## sucD, Succinate--CoA ligase, Nitrososphaera viennensis [A0A060HH43]

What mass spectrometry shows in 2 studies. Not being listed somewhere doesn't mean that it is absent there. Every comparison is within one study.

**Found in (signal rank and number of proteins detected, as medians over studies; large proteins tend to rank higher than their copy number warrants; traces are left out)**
- cultured cells | #140 of 1100 (2 studies, 58 to 230)

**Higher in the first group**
- Nitrososphaera viennensis strain EN76 cultures; 0.1 mM vs 2 mM inorganic carbon, with catalase: 1.6-fold (n=9)
- Nitrososphaera viennensis strain EN76 cultures; 0.1 mM vs 0.25 mM inorganic carbon, with pyruvate: 1.8-fold (n=5)